fpr – Ferredoxin--NADP reductase, Pseudomonas aeruginosa

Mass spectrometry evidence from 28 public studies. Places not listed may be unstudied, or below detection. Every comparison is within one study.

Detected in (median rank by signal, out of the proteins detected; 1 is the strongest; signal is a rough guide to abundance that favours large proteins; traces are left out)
pellicle biofilm — #120 of 1800 (1 study)
cultured cells (Pseudomonas aeruginosa with Pseudomonas phage WCHPA-P1) — #260 of 3400 (1 study)
cultured cells — #220 of 2500 (18 studies, middle half 170 to 320)
cultured cells (Pseudomonas aeruginosa with Pseudomonas phage phiKZ) — #260 of 3000 (2 studies, 200 to 310)
intracellular in epithelial cells (Pseudomonas aeruginosa with Homo sapiens) — #320 of 4200 (1 study)
cultured cells (Pseudomonas aeruginosa with Achromobacter xylosoxidans) — #290 of 840 (1 study)

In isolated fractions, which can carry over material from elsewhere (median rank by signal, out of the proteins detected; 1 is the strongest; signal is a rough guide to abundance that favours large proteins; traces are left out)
cultured cells, cell surface — #44 of 930 (1 study)
cultured cells, soluble fraction — #130 of 2200 (1 study)
cultured cells, culture medium — #100 of 440 (3 studies, 83 to 120)
cultured cells, extracellular vesicles — #320 of 1800 (1 study)
cultured cells, membranes — #450 of 3600 (1 study)
cultured cells, polyphosphate granule-enriched pellet — #210 of 720 (1 study)

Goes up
SsoPox W263I lactonase vs inactive SsoPox 5A8, in Pseudomonas aeruginosa PA14 cultures: 2.8x (n=4)
SsoPox W263I plus GcL lactonases vs inactive SsoPox 5A8, in Pseudomonas aeruginosa PA14 cultures: 4.3x (n=4)
hydrogen peroxide (2 h) vs untreated 2 h control, in Pseudomonas aeruginosa clinical isolate LESB58 grown in cation-adjusted Mueller-Hinton broth: 1.5x (n=4)
nutrient-replete growth vs 48 h nitrogen starvation, in Pseudomonas aeruginosa UCBPP-PA14 cells in MOPS minimal medium: 5.4x (n=4)

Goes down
carbenicillin (4 h) vs untreated 4 h control, in Pseudomonas aeruginosa clinical isolate LESB58 grown in cation-adjusted Mueller-Hinton broth: 1.9x (n=4)
AHL mixture vs DMSO vehicle in lasI/rhlI double mutant, in extracellular protein fraction of Pseudomonas aeruginosa PA14 cultures grown in minimal medium for 18 h: 3.2x (n=3)